peptidylprolyl isomerase (Fkbp10) in Rattus norvegicus [Q5U2V1]

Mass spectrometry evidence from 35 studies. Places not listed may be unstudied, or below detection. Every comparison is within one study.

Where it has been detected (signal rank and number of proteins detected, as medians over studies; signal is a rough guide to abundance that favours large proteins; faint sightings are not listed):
- R28 cells  rank 87 of 4200 (1 study)
- bone marrow mesenchymal stromal cells  rank 130 of 7300 (1 study)
- RCS cells  rank 110 of 3400 (1 study)
- periodontal ligament  rank 120 of 600 (1 study)
- skin  rank 190 of 780 (1 study)
- atrial cardiomyocytes  rank 680 of 4400 (1 study)
- astrocytes  rank 730 of 3700 (1 study)
- ovary  rank 590 of 2400 (1 study)
- cardiomyocyte-neuron co-culture  rank 610 of 2500 (1 study)
- cardiac fibroblasts  rank 700 of 2800 (1 study)
- primitive heart tube  rank 1200 of 7100 (1 study)
- PC12 cells  rank 930 of 3600 (1 study)
- cardiomyocytes  rank 1100 of 4000 (3 studies, 890 to 1300)
- heart primordium  rank 1700 of 7200 (1 study)
- lung  rank 1800 of 7600 (2 studies, 1700 to 1900)
- skeletal muscle  rank 1300 of 3400 (1 study)
- Sertoli cells  rank 1700 of 4400 (1 study)
- cochlea  rank 1300 of 2000 (1 study)
- testis  rank 1900 of 4400 (2 studies, 1800 to 2000)
- left atrium  rank 2200 of 5600 (1 study)
- right atrium  rank 2400 of 5700 (1 study)
- neurointermediate lobe of pituitary  rank 2800 of 7400 (2 studies, 1900 to 3600)
- cultured neuronal cells  rank 2600 of 6300 (1 study)
- right ventricle  rank 2500 of 5300 (1 study)
- left ventricle  rank 2900 of 5400 (1 study)
- submandibular gland  rank 3000 of 4700 (1 study)
- trigeminal ganglion  rank 3100 of 4800 (1 study)
- heart  rank 4100 of 6500 (2 studies, 4000 to 4200)
- spinal cord  rank 4600 of 7100 (1 study)

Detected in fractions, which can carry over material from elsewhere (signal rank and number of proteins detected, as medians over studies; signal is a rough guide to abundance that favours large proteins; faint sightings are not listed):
- cardiomyocytes, membranes and myofilaments  rank 360 of 1500 (1 study)
- L6 myoblasts, membranes  rank 1100 of 6200 (1 study)

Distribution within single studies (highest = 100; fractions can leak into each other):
- skeletal muscle 100, testis 68, lung 67, kidney 16
- tumor cell spheroids 100, angiotumoroids 37, microvascular fragment spheroids 27

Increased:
- NHE6 knockout vs wild type [hippocampus of 8.5-month-old male rats]: 1.4× (n=7)
- Tbx18 transduction vs GFP transduction [neonatal rat ventricular myocytes in culture]: 1.7× (n=5)

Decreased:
- angiotumoroid (tumor cells plus microvascular fragments) vs tumor cell spheroid [angiotumoroids of primary rat breast tumor cells co-cultured with adipose-derived microvascular fragments in low-attachment culture vs spheroids of primary rat breast tumor cells grown in low-attachment culture]: 2.7× (n=4)
- 7-day myotubes vs undifferentiated myoblasts [membrane-enriched fraction of rat L6 myoblast cell line differentiated into myotubes]: 1.6× (n=3)

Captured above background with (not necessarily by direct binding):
- Cypher-BioID2 pull-down vs BioID2 alone [streptavidin pull-downs of biotinylated proteins from neonatal rat ventricular cardiomyocytes expressing BioID2]: 11× (n=3)

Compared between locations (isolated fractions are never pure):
- cardiac fibroblasts vs cardiomyocytes [Rattus norvegicus]: 1.8× higher (n=3)
- defect callus with scaffold vs contralateral bone, non-diabetic rats, 21 days [femoral bone tissue of rats]: 1.9× higher (n=4)
- defect callus with scaffold vs contralateral bone, diabetic rats, 21 days [femoral bone tissue of rats]: 1.3× higher (n=4)
- left atrium vs left ventricle [heart tissue of rats]: 1.6× higher (n=3)
- lung vs kidney [Rattus norvegicus]: 3.7× higher (n=4)
- leg muscle vs kidney [Rattus norvegicus]: 6.6× higher (n=4)
- testis vs kidney [Rattus norvegicus]: 4.3× higher (n=4)